Saccharomyces cerevisiae SAM2 S-adenosylmethionine synthase 2

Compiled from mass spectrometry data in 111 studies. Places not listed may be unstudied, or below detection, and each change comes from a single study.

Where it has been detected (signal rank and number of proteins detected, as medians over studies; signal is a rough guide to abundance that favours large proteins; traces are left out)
  meiotic cells | rank 170 of 2600 (1 study)
  cultured cells | rank 200 of 2800 (96 studies, middle half 88 to 410)
  colonies | rank 280 of 2500 (1 study)
  yeast bread (Triticum aestivum with Saccharomyces cerevisiae) | rank 400 of 1400 (1 study)

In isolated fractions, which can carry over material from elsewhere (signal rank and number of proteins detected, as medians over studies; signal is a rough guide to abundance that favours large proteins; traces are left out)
  cultured cells, cytosol | rank 120 of 2600 (1 study)
  cultured cells, soluble fraction | rank 150 of 2200 (4 studies, 95 to 290)
  cultured cells, 12,000 g pellet | rank 280 of 3600 (1 study)
  cultured cells, 24,000 g pellet | rank 270 of 3400 (1 study)
  cultured cells, insoluble fraction | rank 280 of 2800 (1 study)
  cultured cells, 6,000 g pellet | rank 350 of 4000 (1 study)
  cultured cells, 1,000 g pellet | rank 350 of 3900 (1 study)
  cultured cells, 3,000 g pellet | rank 350 of 3900 (1 study)
  cultured cells, mitochondria | rank 470 of 3000 (3 studies, 210 to 840)
  cultured cells, monosome fraction F1 | rank 280 of 1000 (1 study)
  cultured cells, nucleus | rank 540 of 3400 (2 studies, 460 to 620)
  cultured cells, 78,000 g pellet | rank 540 of 2800 (1 study)
  cultured cells, ribosomes | rank 570 of 1900 (1 study)
  cultured cells, chromatin | rank 920 of 4300 (2 studies, 910 to 920)

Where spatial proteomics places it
  cytosol | yeast cells

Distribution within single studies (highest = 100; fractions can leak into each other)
  fractions of cultured cells: whole 100, crude membranes 12, carbonate-washed membranes 7, ER membranes, Rtn1 immunoisolation 1
  fractions of cultured cells: cytosol 100, 3,000 g pellet 25, 1,000 g pellet 24, 24,000 g pellet 21, down to 78,000 g pellet 7

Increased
  Hsf1 depletion with Msn2/Msn4 deletion vs wild type, at 37 °C for 60 min, in Saccharomyces cerevisiae cells: 2.2x (n=3)
  3D printed PLA matrix in static culture vs static culture without matrix, in Saccharomyces cerevisiae yeast cells grown in YPD medium: 3.5x (n=3)
  shaking vs static culture, in Saccharomyces cerevisiae yeast cells grown in YPD medium: 3x (n=3)
  desiccated and rehydrated soluble fraction vs total lysate, in clarified lysate of Saccharomyces cerevisiae BY4742 cells from log-phase culture: 1.9x (n=3)

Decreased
  NatA catalytic subunit (naa10) knockout vs wild type, both in synthetic complete medium at 30 °C, in BY4741 yeast cells: 2x (n=4)
  NatB catalytic subunit (naa20) knockout vs wild type, both in synthetic complete medium at 30 °C, in BY4741 yeast cells: 2.2x (n=4)
  NatA knockout vs wild type, both grown on glycerol, in BY4741 yeast cells: 1.6x (n=3)
  37 °C for 60 min vs 25 °C, wild type, in Saccharomyces cerevisiae cells: 1.8x (n=3)
  0.45 mM H2O2 (15 min) vs untreated, monosome fraction, in sucrose gradient fractions of formaldehyde-crosslinked cytoplasmic extracts from Saccharomyces cerevisiae BY4741 cells: 1.7x (n=4)
  10 mM 3-AT (15 min) vs untreated, monosome fraction, in sucrose gradient fractions of formaldehyde-crosslinked cytoplasmic extracts from Saccharomyces cerevisiae BY4741 cells: 1.7x (n=4)
  spe1 deletion vs wild type, both under 6 h nitrogen starvation, in Saccharomyces cerevisiae BY4741 yeast cells: 2.2x (n=4)
  N88S seipin vs wild-type seipin, in Saccharomyces cerevisiae cells grown in SC-glucose medium to post-diauxic shift phase: 1.3x (n=3)
  8 mM DTT (2 h) vs untreated, in whole-cell homogenate of Saccharomyces cerevisiae (strain SSY122) cells grown in SCD medium: 1.7x (n=3)
  ethanol vs glucose as carbon source, wild type, in Saccharomyces cerevisiae cells: 1.8x (n=4)
  oleate vs glucose as carbon source, in whole cells of Saccharomyces cerevisiae strain BY4741: 2.6x (n=4)

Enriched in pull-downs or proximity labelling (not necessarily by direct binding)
  wild-type uS5-FTP pull-down vs FTP alone, in FTP affinity purifications from Saccharomyces cerevisiae cells: 6.4x (n=4)

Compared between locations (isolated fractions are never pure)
  pellet vs supernatant fraction, unstressed, in high-speed sedimentation fractions of cross-linked lysate of Saccharomyces cerevisiae cells expressing Myc-tagged Tpk3: 64x lower (n=3)
  Elo3-isolated ER membranes vs whole cell lysate, in Saccharomyces cerevisiae cells expressing Elo3 bait grown in SCD complete medium: 7.2x lower (n=3)
  Rtn1-isolated ER membranes vs whole cell lysate, in Saccharomyces cerevisiae cells expressing Rtn1 bait grown in SCD complete medium: 6.4x lower (n=3)

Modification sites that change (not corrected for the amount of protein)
  S103 phosphorylation (P19358): starvation vs exponential growth, in Saccharomyces cerevisiae BY4741 cells: 5.6x higher (n=2)
  S203 phosphorylation (P19358): 8 days of starvation vs exponential growth, both untreated, in Saccharomyces cerevisiae cells grown in SD medium: quantified only in day 8 untreated (n=3)
  S236 phosphorylation (P19358): 8 days of starvation vs exponential growth, both untreated, in Saccharomyces cerevisiae cells grown in SD medium: quantified only in day 8 untreated (n=3)
  S265 phosphorylation (P19358): 8 days of starvation vs exponential growth, both untreated, in Saccharomyces cerevisiae cells grown in SD medium: quantified only in day 8 untreated (n=3)
  T191 phosphorylation (P19358): 8 days of starvation vs exponential growth, both untreated, in Saccharomyces cerevisiae cells grown in SD medium: quantified only in day 8 untreated (n=3)